# Proteins in exosomes released by human MDA-MB-231 breast cancer cells

MDA-MB-231 is a triple-negative human breast cancer line: it lacks estrogen and progesterone receptors and HER2 amplification, and it has a mesenchymal-like, invasive character. Exosomes were harvested from 96-hour conditioned medium containing exosome-depleted serum. They were purified by serial ultracentrifugation, which included filtration and a washed 100,000 g pellet, and profiled by label-free SWATH mass spectrometry.

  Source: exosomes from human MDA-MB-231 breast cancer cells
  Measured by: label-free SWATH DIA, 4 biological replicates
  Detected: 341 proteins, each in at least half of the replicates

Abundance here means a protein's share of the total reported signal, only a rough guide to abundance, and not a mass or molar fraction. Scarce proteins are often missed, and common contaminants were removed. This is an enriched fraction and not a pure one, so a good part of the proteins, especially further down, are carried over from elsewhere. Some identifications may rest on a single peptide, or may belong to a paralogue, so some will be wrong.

| gene name | name | amount (%) | usual location |
| --- | --- | --- | --- |
| H4C1 | Histone H4 | 17 | nucleus and chromosome |
| H2BC18 | Histone H2B type 2-F | 7.1 | nucleus and chromosome |
| LGALS3BP | Galectin-3-binding protein | 5.7 | secreted and extracellular space |
| THBS1 | Thrombospondin-1 | 4.2 | secreted and cell surface |
| H2AX | Histone H2AX | 3.7 | nucleus and chromosome |
| H2BC11 | Histone H2B type 1-J | 3.7 | nucleus and chromosome |
| ITGB1 | Integrin beta-1 | 3.4 | cell membrane and cell projection |
| ANXA2 | Annexin A2 | 3.4 | secreted and extracellular space |
| TUBA1B | Tubulin alpha-1B chain | 2.2 | cytoplasm and cytoskeleton |
| MFGE8 | Lactadherin | 1.7 | membrane and secreted |
| ITGA2 | Integrin alpha-2 | 1.6 | membrane |
| ANXA6 | Annexin A6 | 1.3 | cytoplasm and melanosome |
| HSPA8 | Heat shock cognate 71 kDa protein | 1.3 | cytoplasm and melanosome |
| H2AC6 | Histone H2A type 1-C | 1.3 | nucleus and chromosome |
| ITGA3 | Integrin alpha-3 | 1.2 | cell membrane and cell projection |
| H2AC18 | Histone H2A type 2-A | 1.2 | nucleus and chromosome |
| H2AZ1 | Histone H2A.Z | 1.2 | nucleus and chromosome |
| H1-2 | Histone H1.2 | 1.2 | nucleus and chromosome |
| SDCBP | Syntenin-1 | 1.2 | cell junction and focal adhesion |
| ENO1 | Alpha-enolase | 1.1 | cytoplasm and cell membrane |
| ANXA1 | Annexin A1 | 1.1 | nucleus and cytoplasm |
| CLTC | Clathrin heavy chain 1 | 1.1 | cytoplasmic vesicle membrane and membrane |
| ATP1A1 | Sodium/potassium-transporting ATPase subunit alpha-1 | 1.1 | cell membrane and basolateral cell membrane |
| PKM | Pyruvate kinase PKM | 1.1 | cytoplasm and nucleus |
| ANXA5 | Annexin A5 | 0.99 |  |
| FASN | Fatty acid synthase | 0.96 | cytoplasm and melanosome |
| GAPDH | Glyceraldehyde-3-phosphate dehydrogenase | 0.88 | cytoplasm and cytosol |
| EDIL3 | EGF-like repeat and discoidin I-like domain-containing protein 3 | 0.87 | secreted |
| NT5E | 5'-nucleotidase | 0.87 | cell membrane |
| ABCC4 | ATP-binding cassette sub-family C member 4 | 0.8 | basolateral cell membrane and apical cell membrane |
| RAP1B | Ras-related protein Rap-1b | 0.76 | cell membrane and cytoplasm |
| EEF1A1 | Elongation factor 1-alpha 1 | 0.71 | cytoplasm and nucleus |
| SLC3A2 | Amino acid transporter heavy chain SLC3A2 | 0.66 | apical cell membrane and cell membrane |
| TUBB | Tubulin beta chain | 0.61 | cytoplasm and cytoskeleton |
| PGK1 | Phosphoglycerate kinase 1 | 0.57 | cytoplasm and cytosol |
| CD9 | CD9 antigen | 0.54 | cell membrane and membrane |
| LDHA | L-lactate dehydrogenase A chain | 0.53 | cytoplasm |
| FLNA | Filamin-A | 0.49 | cytoplasm and cell cortex |
| CD81 | CD81 antigen | 0.47 | cell membrane and basolateral cell membrane |
| SLC1A5 | Neutral amino acid transporter B(0) | 0.46 | cell membrane and melanosome |
| MACROH2A1 | Core histone macro-H2A.1 | 0.46 | nucleus and chromosome |
| BANF1 | Barrier-to-autointegration factor | 0.46 | nucleus and chromosome |
| PPIA | Peptidyl-prolyl cis-trans isomerase A | 0.44 | cytoplasm and secreted |
| CLIC1 | Chloride intracellular channel protein 1 | 0.44 | nucleus and cytoplasm |
| PDCD6IP | Programmed cell death 6-interacting protein | 0.43 | cytoplasm and cytosol |
| CFL1 | Cofilin-1 | 0.41 | nucleus and cytoplasm |
| CD44 | CD44 antigen | 0.4 | cell membrane and cell projection |
| PFN1 | Profilin-1 | 0.39 | cytoplasm and cytoskeleton |
| S100A11 | Protein S100-A11 | 0.35 | cytoplasm and nucleus |
| VCP | Transitional endoplasmic reticulum ATPase | 0.34 | cytoplasm and cytosol |
| F10 | Coagulation factor X | 0.32 | secreted |
| YWHAZ | 14-3-3 protein zeta/delta | 0.31 | cytoplasm and melanosome |
| HSPA1B | Heat shock 70 kDa protein 1B | 0.29 | cytoplasm and cytoskeleton |
| RAB1B | Ras-related protein Rab-1B | 0.29 | cytoplasm and membrane |
| TNC | Tenascin | 0.28 | secreted and extracellular space |
| CCT3 | T-complex protein 1 subunit gamma | 0.28 | cytoplasm |
| HLA-B | HLA class I histocompatibility antigen, B alpha chain | 0.27 | cell membrane and endoplasmic reticulum |
| VIM | Vimentin | 0.25 | cytoplasm and cytoskeleton |
| PRDX1 | Peroxiredoxin-1 | 0.25 | cytoplasm and melanosome |
| CD59 | CD59 glycoprotein | 0.24 | cell membrane and secreted |
| PTGFRN | Prostaglandin F2 receptor negative regulator | 0.23 | endoplasmic reticulum and Golgi |
| ALDOA | Fructose-bisphosphate aldolase A | 0.23 | cytoplasm and myofibril |
| MSN | Moesin | 0.22 | cell membrane and cytoplasm |
| ITGB3 | Integrin beta-3 | 0.22 | cell membrane and cell projection |
| AGRN | Agrin | 0.22 | secreted and extracellular space |
| EEF2 | Elongation factor 2 | 0.21 | cytoplasm and nucleus |
| H2BC19P | Putative histone H2B type 2-D | 0.21 | nucleus and chromosome |
| RAB7A | Ras-related protein Rab-7a | 0.2 | cytoplasmic vesicle and phagosome membrane |
| ANXA11 | Annexin A11 | 0.19 | cytoplasm and melanosome |
| HSP90AA1 | Heat shock protein HSP 90-alpha | 0.18 | nucleus and cytoplasm |
| HLA-A | HLA class I histocompatibility antigen, A alpha chain | 0.17 | cell membrane and endoplasmic reticulum |
| RAC1 | Ras-related C3 botulinum toxin substrate 1 | 0.17 | cell membrane and melanosome |
| STIM2 | Stromal interaction molecule 2 | 0.17 | endoplasmic reticulum |
| HSP90AB1 | Heat shock protein HSP 90-beta | 0.16 | cytoplasm and melanosome |
| LAMP2 | Lysosome-associated membrane glycoprotein 2 | 0.15 | lysosome and endosome membrane |
| PTX3 | Pentraxin-related protein PTX3 | 0.15 | secreted |
| APOE | Apolipoprotein E | 0.15 | secreted and extracellular space |
| GNG12 | Guanine nucleotide-binding protein G(I)/G(S)/G(O) subunit gamma-12 | 0.14 | cell membrane |
| FN1 | Fibronectin | 0.14 | secreted and extracellular space |
| TCP1 | T-complex protein 1 subunit alpha | 0.14 | cytoplasm and cytosol |
| CCT2 | T-complex protein 1 subunit beta | 0.14 | cytoplasm |
| ITGAV | Integrin alpha-V | 0.14 | cell membrane and cell junction |
| GDI2 | Rab GDP dissociation inhibitor beta | 0.14 | cytoplasm and membrane |
| GNAI2 | Guanine nucleotide-binding protein G(i) subunit alpha-2 | 0.13 | cytoplasm and cytoskeleton |
| H1-0 | Histone H1.0 | 0.13 | nucleus and chromosome |
| UBA52 | Ubiquitin-ribosomal protein eL40 fusion protein | 0.13 | cytoplasm and nucleus |
| CDC42 | Cell division control protein 42 homolog | 0.13 | cell membrane and cytoplasm |
| ADAM10 | Disintegrin and metalloproteinase domain-containing protein 10 | 0.13 | cell membrane and Golgi |
| RAB11B | Ras-related protein Rab-11B | 0.13 | recycling endosome membrane and cytoplasmic vesicle |
| IGSF8 | Immunoglobulin superfamily member 8 | 0.12 | cell membrane |
| EZR | Ezrin | 0.12 | apical cell membrane and cell projection |
| TSG101 | Tumor susceptibility gene 101 protein | 0.11 | cytoplasm and early endosome membrane |
| NRAS | GTPase NRas | 0.11 | cell membrane and Golgi |
| NIBAN2 | Protein Niban 2 | 0.11 | cytoplasm and cytosol |
| CCT8 | T-complex protein 1 subunit theta | 0.11 | cytoplasm and cytoskeleton |
| TPI1 | Triosephosphate isomerase | 0.1 | cytoplasm |
| PRDX2 | Peroxiredoxin-2 | 0.1 | cytoplasm |
| JUP | Junction plakoglobin | 0.099 | cell junction and adherens junction |
| TFRC | Transferrin receptor protein 1 | 0.099 | cell membrane and melanosome |
| TACSTD2 | Tumor-associated calcium signal transducer 2 | 0.097 | membrane |
| C3 | Complement C3 | 0.096 | secreted and cell surface |
| SLC2A1 | Solute carrier family 2, facilitated glucose transporter member 1 | 0.095 | cell membrane and melanosome |
| GNB1 | Guanine nucleotide-binding protein G(I)/G(S)/G(T) subunit beta-1 | 0.094 |  |
| RHOA | Transforming protein RhoA | 0.091 | cell membrane and cytoplasm |
| EHD1 | EH domain-containing protein 1 | 0.089 | recycling endosome membrane and early endosome membrane |
| PSMA5 | Proteasome subunit alpha type-5 | 0.086 | cytoplasm and nucleus |
| G6PD | Glucose-6-phosphate 1-dehydrogenase | 0.085 | cytoplasm and cytosol |
| S100A16 | Protein S100-A16 | 0.084 | nucleus and nucleolus |
| PSMA2 | Proteasome subunit alpha type-2 | 0.083 | cytoplasm and nucleus |
| IQGAP1 | Ras GTPase-activating-like protein IQGAP1 | 0.083 | cell membrane and nucleus |
| ARRDC1 | Arrestin domain-containing protein 1 | 0.083 | cell membrane |
| RAB14 | Ras-related protein Rab-14 | 0.082 | recycling endosome and early endosome membrane |
| ARF1 | ADP-ribosylation factor 1 | 0.082 | Golgi and synapse |
| CPNE3 | Copine-3 | 0.079 | nucleus and cytoplasm |
| ITGA6 | Integrin alpha-6 | 0.079 | cell membrane |
| CCT4 | T-complex protein 1 subunit delta | 0.079 | cytoplasm and melanosome |
| PSMA6 | Proteasome subunit alpha type-6 | 0.079 | cytoplasm and nucleus |
| BSG | Basigin | 0.079 | melanosome and cell membrane |
| GNB2 | Guanine nucleotide-binding protein G(I)/G(S)/G(T) subunit beta-2 | 0.077 | cytoplasm and perinuclear region |
| TOP1 | DNA topoisomerase 1 | 0.075 | nucleus and nucleolus |
| STOM | Stomatin | 0.073 | cell membrane and cytoplasm |
| RRAS | Ras-related protein R-Ras | 0.065 | cell membrane |
| DSP | Desmoplakin | 0.065 | cell junction and desmosome |
| SERPINF1 | Pigment epithelium-derived factor | 0.064 | secreted and melanosome |
| CCT5 | T-complex protein 1 subunit epsilon | 0.063 | cytoplasm and cytoskeleton |
| VPS4A | Vacuolar protein sorting-associated protein 4A | 0.063 | late endosome membrane and midbody |
| BASP1 | Brain acid soluble protein 1 | 0.062 | cell membrane and cell projection |
| DSTN | Destrin | 0.062 |  |
| ARF6 | ADP-ribosylation factor 6 | 0.061 | cytoplasm and cytosol |
| ATP1B1 | Sodium/potassium-transporting ATPase subunit beta-1 | 0.059 | cell membrane and apical cell membrane |
| TXN | Thioredoxin | 0.058 | nucleus and cytoplasm |
| PSMA4 | Proteasome subunit alpha type-4 | 0.058 | cytoplasm and nucleus |
| MYL6 | Myosin light polypeptide 6 | 0.057 |  |
| ACTN1 | Alpha-actinin-1 | 0.056 | cytoplasm and cytoskeleton |
| LDHB | L-lactate dehydrogenase B chain | 0.056 | cytoplasm and mitochondrion |
| NME2 | Nucleoside diphosphate kinase B | 0.055 | cytoplasm and cell projection |
| ANXA4 | Annexin A4 | 0.055 | zymogen granule membrane |
| ANXA7 | Annexin A7 | 0.055 |  |
| TPBG | Trophoblast glycoprotein | 0.052 | cell membrane |
| IGSF3 | Immunoglobulin superfamily member 3 | 0.052 | membrane |
| MVP | Major vault protein | 0.051 | cytoplasm and nucleus |
| GNA11 | Guanine nucleotide-binding protein subunit alpha-11 | 0.048 | cell membrane and cytoplasm |
| YWHAQ | 14-3-3 protein theta | 0.047 | cytoplasm |
| EIF4A1 | Eukaryotic initiation factor 4A-I | 0.046 | cytoplasm and perinuclear region |
| MUC5B | Mucin-5B | 0.045 | secreted |
| MYH9 | Myosin-9 | 0.044 | cytoplasm and cytoskeleton |
| CAPZA1 | F-actin-capping protein subunit alpha-1 | 0.044 | cytoplasm and cytoskeleton |
| BST2 | Bone marrow stromal antigen 2 | 0.043 | Golgi and cell membrane |
| KPNB1 | Importin subunit beta-1 | 0.042 | cytoplasm and nucleus |
| GNAS | Guanine nucleotide-binding protein G(s) subunit alpha isoforms XLas | 0.041 | cell membrane and apical cell membrane |
| S100A10 | Protein S100-A10 | 0.041 |  |
| LAMA5 | Laminin subunit alpha-5 | 0.041 | secreted and extracellular space |
| PDIA3 | Protein disulfide-isomerase A3 | 0.041 | endoplasmic reticulum and melanosome |
| WDR1 | WD repeat-containing protein 1 | 0.041 | cytoplasm and cytoskeleton |
| ARPC4 | Actin-related protein 2/3 complex subunit 4 | 0.04 | cytoplasm and cytoskeleton |
| TUBB4B | Tubulin beta-4B chain | 0.038 | cytoplasm and cytoskeleton |
| PGAM1 | Phosphoglycerate mutase 1 | 0.038 |  |
| HRAS | GTPase HRas | 0.037 | cell membrane and Golgi |
| CD47 | Leukocyte surface antigen CD47 | 0.037 | cell membrane |
| RAB27B | Ras-related protein Rab-27B | 0.036 | membrane and late endosome |
| LGALS1 | Galectin-1 | 0.034 | secreted and extracellular space |
| AHCY | Adenosylhomocysteinase | 0.033 | cytoplasm and melanosome |
| CCT7 | T-complex protein 1 subunit eta | 0.033 | cytoplasm |
| PCBP1 | Poly(rC)-binding protein 1 | 0.033 | nucleus and cytoplasm |
| RAB5C | Ras-related protein Rab-5C | 0.033 | cell membrane and early endosome membrane |
| SOD1 | Superoxide dismutase [Cu-Zn] | 0.033 | cytoplasm and nucleus |
| GNA13 | Guanine nucleotide-binding protein subunit alpha-13 | 0.032 | cell membrane and melanosome |
| EPCAM | Epithelial cell adhesion molecule | 0.032 | lateral cell membrane and cell junction |
| PSMA7 | Proteasome subunit alpha type-7 | 0.032 | cytoplasm and nucleus |
| DIP2B | Disco-interacting protein 2 homolog B | 0.031 | cell projection and dendrite |
| TSPAN4 | Tetraspanin-4 | 0.031 | cell membrane |
| TTYH3 | Protein tweety homolog 3 | 0.03 | cell membrane |
| MARCKSL1 | MARCKS-related protein | 0.029 | cytoplasm and cytoskeleton |
| TSPAN14 | Tetraspanin-14 | 0.029 | cell membrane |
| RAB35 | Ras-related protein Rab-35 | 0.029 | cell membrane and membrane |
| SLC44A2 | Choline transporter-like protein 2 | 0.028 | cell membrane and mitochondrion |
| STXBP3 | Syntaxin-binding protein 3 | 0.028 | cytoplasm and cytosol |
| VPS37B | Vacuolar protein sorting-associated protein 37B | 0.028 | late endosome membrane |
| SLC7A2 | Cationic amino acid transporter 2 | 0.028 | cell membrane |
| H3-4 | Histone H3.1t | 0.027 | nucleus and chromosome |
| LAMP1 | Lysosome-associated membrane glycoprotein 1 | 0.027 | lysosome and endosome membrane |
| HSPA5 | Endoplasmic reticulum chaperone BiP | 0.027 | endoplasmic reticulum and melanosome |
| S100A8 | Protein S100-A8 | 0.027 | secreted and cytoplasm |
| CTSD | Cathepsin D | 0.026 | lysosome and melanosome |
| GSN | Gelsolin | 0.025 | cytoplasm and cytoskeleton |
| PLXNB2 | Plexin-B2 | 0.025 | cell membrane |
| YWHAE | 14-3-3 protein epsilon | 0.024 | nucleus and cytoplasm |
| HSPB1 | Heat shock protein beta-1 | 0.023 | cytoplasm and nucleus |
| ARG1 | Arginase-1 | 0.023 | cytoplasm and cytoplasmic granule |
| FTL | Ferritin light chain | 0.023 | cytoplasmic vesicle and autophagosome |
| IMPDH2 | Inosine-5'-monophosphate dehydrogenase 2 | 0.022 | cytoplasm and nucleus |
| ILK | Scaffold protein ILK | 0.022 | cell junction and focal adhesion |
| YWHAB | 14-3-3 protein beta/alpha | 0.021 | cytoplasm and melanosome |
| MVB12A | Multivesicular body subunit 12A | 0.021 | cytoplasm and nucleus |
| CDCP1 | CUB domain-containing protein 1 | 0.021 | cell membrane and secreted |
| ATP1B3 | Sodium/potassium-transporting ATPase subunit beta-3 | 0.02 | apical cell membrane and basolateral cell membrane |
| TLN1 | Talin-1 | 0.02 | cell projection and ruffle membrane |
| SUSD2 | Sushi domain-containing protein 2 | 0.019 | cell membrane |
| PSMB6 | Proteasome subunit beta type-6 | 0.019 | cytoplasm and nucleus |
| FLOT2 | Flotillin-2 | 0.019 | cell membrane and membrane |
| AZGP1 | Zinc-alpha-2-glycoprotein | 0.019 | secreted |
| VPS37C | Vacuolar protein sorting-associated protein 37C | 0.019 | late endosome membrane |
| PSMA3 | Proteasome subunit alpha type-3 | 0.018 | cytoplasm and nucleus |
| CYFIP1 | Cytoplasmic FMR1-interacting protein 1 | 0.018 | cytoplasm and perinuclear region |
| COL12A1 | Collagen alpha-1(XII) chain | 0.018 | secreted and extracellular space |
| NQO1 | NAD(P)H dehydrogenase [quinone] 1 | 0.018 | cytoplasm and cytosol |
| KIF23 | Kinesin-like protein KIF23 | 0.017 | nucleus and cytoplasm |
| ITGB5 | Integrin beta-5 | 0.017 | cell membrane |
| ARPC3 | Actin-related protein 2/3 complex subunit 3 | 0.017 | cytoplasm and cytoskeleton |
| BROX | BRO1 domain-containing protein BROX | 0.017 | nucleus |
| GPI | Glucose-6-phosphate isomerase | 0.016 | cytoplasm and secreted |
| SERINC5 | Serine incorporator 5 | 0.016 | cell membrane and cytoplasm |
| GNAI3 | Guanine nucleotide-binding protein G(i) subunit alpha-3 | 0.016 | cytoplasm and cell membrane |
| RAB21 | Ras-related protein Rab-21 | 0.016 | endoplasmic reticulum and Golgi |
| RPL14 | Large ribosomal subunit protein eL14 | 0.016 | cytoplasm |
| PAFAH1B3 | Platelet-activating factor acetylhydrolase IB subunit alpha1 | 0.016 | cytoplasm |
| CCT6A | T-complex protein 1 subunit zeta | 0.016 | cytoplasm |
| CAPZB | F-actin-capping protein subunit beta | 0.015 | cytoplasm and cytoskeleton |
| SLC7A5 | Large neutral amino acids transporter small subunit 1 | 0.015 | apical cell membrane and cell membrane |
| PDCD6 | Programmed cell death protein 6 | 0.015 | endoplasmic reticulum and cytoplasmic vesicle |
| YWHAG | 14-3-3 protein gamma | 0.015 | cytoplasm and cytosol |
| RAP2B | Ras-related protein Rap-2b | 0.015 | recycling endosome membrane |
| RAB8A | Ras-related protein Rab-8A | 0.015 | cell membrane and Golgi |
| PROM2 | Prominin-2 | 0.015 | apical cell membrane and basolateral cell membrane |
| RPS2 | Small ribosomal subunit protein uS5 | 0.015 | cytoplasm and nucleus |
| RPL12 | Large ribosomal subunit protein uL11 | 0.014 | cytoplasm |
| RHOC | Rho-related GTP-binding protein RhoC | 0.014 | cell membrane and cleavage furrow |
| RHOB | Rho-related GTP-binding protein RhoB | 0.014 | late endosome membrane and cell membrane |
| TMED7 | Transmembrane emp24 domain-containing protein 7 | 0.013 | endoplasmic reticulum and Golgi |
| RAP2C | Ras-related protein Rap-2c | 0.013 | cytoplasm and recycling endosome membrane |
| CA12 | Carbonic anhydrase 12 | 0.013 | membrane and cell membrane |
| SCARB1 | Scavenger receptor class B member 1 | 0.013 | cell membrane and membrane |
| RAB13 | Ras-related protein Rab-13 | 0.013 | cell membrane and cytoplasmic vesicle membrane |
| CA2 | Carbonic anhydrase 2 | 0.013 | cytoplasm and cell membrane |
| GPRC5A | Retinoic acid-induced protein 3 | 0.012 | cell membrane and cytoplasmic vesicle membrane |
| YWHAH | 14-3-3 protein eta | 0.012 |  |
| CLCA2 | Calcium-activated chloride channel regulator 2 | 0.011 | cell membrane and basal cell membrane |
| MDH2 | Malate dehydrogenase, mitochondrial | 0.011 | mitochondrion |
| RALB | Ras-related protein Ral-B | 0.011 | cell membrane and midbody |
| ENPP1 | Ectonucleotide pyrophosphatase/phosphodiesterase family member 1 | 0.01 | cell membrane and basolateral cell membrane |
| CTNNA1 | Catenin alpha-1 | 0.01 | cytoplasm and cytoskeleton |
| PSMB2 | Proteasome subunit beta type-2 | 0.01 | cytoplasm and nucleus |
| ANXA3 | Annexin A3 | 0.01 |  |
| PGD | 6-phosphogluconate dehydrogenase, decarboxylating | 0.01 | cytoplasm |
| PARK7 | Parkinson disease protein 7 | 0.01 | cell membrane and cytoplasm |
| GRB2 | Growth factor receptor-bound protein 2 | 0.01 | nucleus and cytoplasm |
| F11R | Junctional adhesion molecule A | 0.0099 | cell junction and tight junction |
| TMED2 | Transmembrane emp24 domain-containing protein 2 | 0.0099 | cytoplasmic vesicle membrane and cytoplasmic vesicle |
| SRI | Sorcin | 0.0097 | cytoplasm and sarcoplasmic reticulum membrane |
| MUC1 | Mucin-1 | 0.0093 | apical cell membrane and secreted |
| KRT18 | Keratin, type I cytoskeletal 18 | 0.0092 | nucleus and cytoplasm |
| CORO1B | Coronin-1B | 0.0091 | cytoplasm and cytoskeleton |
| TPT1 | Translationally-controlled tumor protein | 0.009 | cytoplasm |
| NHERF1 | Na(+)/H(+) exchange regulatory cofactor NHE-RF1 | 0.0089 | cytoplasm and apical cell membrane |
| ARPC5 | Actin-related protein 2/3 complex subunit 5 | 0.0089 | cytoplasm and cytoskeleton |
| RALA | Ras-related protein Ral-A | 0.0087 | cell membrane and cleavage furrow |
| VPS28 | Vacuolar protein sorting-associated protein 28 homolog | 0.0086 | cell membrane and late endosome membrane |
| SLC25A5 | ADP/ATP translocase 2 | 0.0085 | mitochondrion and membrane |
| ACTR2 | Actin-related protein 2 | 0.0084 | cytoplasm and cytoskeleton |
| PARP1 | Poly [ADP-ribose] polymerase 1 | 0.0083 | chromosome and nucleus |
| PSMB4 | Proteasome subunit beta type-4 | 0.0081 | cytoplasm and nucleus |
| KPNA2 | Importin subunit alpha-1 | 0.008 | cytoplasm and nucleus |
| PSMD12 | 26S proteasome non-ATPase regulatory subunit 12 | 0.0079 |  |
| PACSIN2 | Protein kinase C and casein kinase substrate in neurons protein 2 | 0.0077 | cytoplasm and cytoskeleton |
| SYNGR2 | Synaptogyrin-2 | 0.0072 | cytoplasmic vesicle membrane and cytoplasmic vesicle |
| ATP6V0D1 | V-type proton ATPase subunit d 1 | 0.007 | membrane and lysosome |
| TSPAN15 | Tetraspanin-15 | 0.007 | cell membrane and late endosome membrane |
| EHD4 | EH domain-containing protein 4 | 0.0068 | early endosome membrane and recycling endosome membrane |
| MUC5AC | Mucin-5AC | 0.0068 | secreted |
| CLU | Clusterin | 0.0067 | secreted and cytoplasm |
| C4A | Complement C4-A | 0.0066 | secreted and synapse |
| PPIB | Peptidyl-prolyl cis-trans isomerase B | 0.0066 | virion and endoplasmic reticulum |
| CHMP4B | Charged multivesicular body protein 4b | 0.0065 | cytoplasm and cytosol |
| HSPD1 | 60 kDa heat shock protein, mitochondrial | 0.0064 | mitochondrion |
| CKB | Creatine kinase B-type | 0.0063 | cytoplasm and cytosol |
| S100A9 | Protein S100-A9 | 0.0063 | secreted and cytoplasm |
| ARPC5L | Actin-related protein 2/3 complex subunit 5-like protein | 0.0061 | cytoplasm and cytoskeleton |
| CLDN3 | Claudin-3 | 0.0061 | cell junction and tight junction |
| LSR | Lipolysis-stimulated lipoprotein receptor | 0.0058 | cell membrane and cell junction |
| HAPLN1 | Hyaluronan and proteoglycan link protein 1 | 0.0057 | secreted and extracellular space |
| LYZ | Lysozyme C | 0.0057 | secreted |
| ACTR3 | Actin-related protein 3 | 0.0056 | cytoplasm and cytoskeleton |
| H1-5 | Histone H1.5 | 0.0056 | nucleus and chromosome |
| WASF2 | Actin-binding protein WASF2 | 0.0055 | cytoplasm and cytoskeleton |
| CDH1 | Cadherin-1 | 0.0054 | cell junction and adherens junction |
| TMED10 | Transmembrane emp24 domain-containing protein 10 | 0.0052 | endoplasmic reticulum and Golgi |
| ALDOC | Fructose-bisphosphate aldolase C | 0.0052 |  |
| SMPDL3B | Acid sphingomyelinase-like phosphodiesterase 3b | 0.0049 | secreted and cell membrane |
| CTNND1 | Catenin delta-1 | 0.0046 | cell junction and adherens junction |
| GGCT | Gamma-glutamylcyclotransferase | 0.0046 |  |
| CD63 | CD63 antigen | 0.0046 | cell membrane and lysosome |
| ISOC1 | Isochorismatase domain-containing protein 1 | 0.0046 |  |
| RPL15 | Large ribosomal subunit protein eL15 | 0.0045 | cytoplasm |
| NCSTN | Nicastrin | 0.0043 | membrane and cytoplasmic vesicle membrane |
| BCAM | Basal cell adhesion molecule | 0.0041 | cell membrane |
| ENTPD2 | Ectonucleoside triphosphate diphosphohydrolase 2 | 0.004 | cell membrane and endoplasmic reticulum |
| DNAJA1 | DnaJ homolog subfamily A member 1 | 0.0039 | membrane and cytoplasm |
| PTTG1IP | Pituitary tumor-transforming gene 1 protein-interacting protein | 0.0036 | membrane and cytoplasm |
| PTP4A1 | Protein tyrosine phosphatase type IVA 1 | 0.0035 | cell membrane and early endosome |
| FAM234A | Protein FAM234A | 0.0034 | membrane |
| CALM1 | Calmodulin | 0.0033 |  |
| RHOG | Rho-related GTP-binding protein RhoG | 0.003 | cell membrane |
| EPHA4 | Ephrin type-A receptor 4 | 0.003 | cell membrane and cell projection |
| RACGAP1 | Rac GTPase-activating protein 1 | 0.003 | nucleus and cytoplasm |
| ST14 | Suppressor of tumorigenicity 14 protein | 0.003 | membrane |
| XRCC5 | X-ray repair cross-complementing protein 5 | 0.0029 | nucleus and nucleolus |
| CLTA | Clathrin light chain A | 0.0029 | cytoplasmic vesicle membrane and membrane |
| FBP1 | Fructose-1,6-bisphosphatase 1 | 0.0028 |  |
| KRT8 | Keratin, type II cytoskeletal 8 | 0.0028 | cytoplasm and nucleus |
| CRABP2 | Cellular retinoic acid-binding protein 2 | 0.0027 | cytoplasm and endoplasmic reticulum |
| MAL2 | Protein MAL2 | 0.0025 | cell membrane and apical cell membrane |
| ADAM15 | Disintegrin and metalloproteinase domain-containing protein 15 | 0.0025 | endomembrane system and cell junction |
| BLVRB | Flavin reductase (NADPH) | 0.0024 | cytoplasm |
| SLC12A2 | Solute carrier family 12 member 2 | 0.0024 | basolateral cell membrane |
| VCL | Vinculin | 0.0024 | cell membrane and cell junction |
| RAB10 | Ras-related protein Rab-10 | 0.0023 | cytoplasmic vesicle membrane and Golgi |
| LLGL2 | LLGL scribble cell polarity complex component 2 | 0.0023 | cytoplasm |
| GFRA1 | GDNF family receptor alpha-1 | 0.0022 | cell membrane and Golgi |
| CHMP2A | Charged multivesicular body protein 2a | 0.0022 | late endosome membrane and nucleus |
| LIN7C | Protein lin-7 homolog C | 0.0021 | cell membrane and basolateral cell membrane |
| SLC44A1 | Choline transporter-like protein 1 | 0.0019 | cell membrane and mitochondrion |
| AGR2 | Anterior gradient protein 2 homolog | 0.0019 | secreted and endoplasmic reticulum |
| ERGIC1 | Endoplasmic reticulum-Golgi intermediate compartment protein 1 | 0.0018 | endoplasmic reticulum and Golgi |
| TMED3 | Transmembrane emp24 domain-containing protein 3 | 0.0016 | endoplasmic reticulum and Golgi |
| PKP3 | Plakophilin-3 | 0.0016 | nucleus and cell junction |
| MYO1B | Unconventional myosin-Ib | 0.0016 |  |
| ERBB2 | Receptor tyrosine-protein kinase erbB-2 | 0.0016 | cell membrane and cell projection |
| CD82 | CD82 antigen | 0.0016 | cell membrane and cytoplasmic vesicle |
| RDX | Radixin | 0.0015 | cell membrane and cytoplasm |
| P4HB | Protein disulfide-isomerase | 0.0015 | endoplasmic reticulum and melanosome |
| FTH1 | Ferritin heavy chain | 0.0015 | cytoplasm and lysosome |
| RPL7 | Large ribosomal subunit protein uL30 | 0.0015 | cytoplasm |
| EEF1A2 | Elongation factor 1-alpha 2 | 0.0012 | endoplasmic reticulum |
| BAIAP2 | BAR/IMD domain-containing adapter protein 2 | 0.0012 | cytoplasm and membrane |
| SRSF2 | Serine/arginine-rich splicing factor 2 | 0.0011 | nucleus and nucleoplasm |
| PPP1CA | Serine/threonine-protein phosphatase PP1-alpha catalytic subunit | 0.0011 | cytoplasm and nucleus |
| M6PR | Cation-dependent mannose-6-phosphate receptor | 0.0011 | lysosome |
| CD151 | CD151 antigen | 0.00093 | cell membrane |
| RAB5A | Ras-related protein Rab-5A | 0.00084 | cell membrane and early endosome membrane |
| APRT | Adenine phosphoribosyltransferase | 0.00084 | cytoplasm |
| NCKAP1 | Nck-associated protein 1 | 0.00025 | cell membrane and cell projection |

Apart from histones, the top of this list is led by secreted and adhesion proteins such as galectin-3-binding protein (LGALS3BP), thrombospondin-1, lactadherin (MFGE8), EDIL3 and several integrins (ITGB1, ITGA2, ITGA3). Vesicle markers such as syntenin-1, CD9, CD81 and ALIX are present. Core histones rank very high, which is typical of ultracentrifuge pellets and may include non-vesicular chromatin.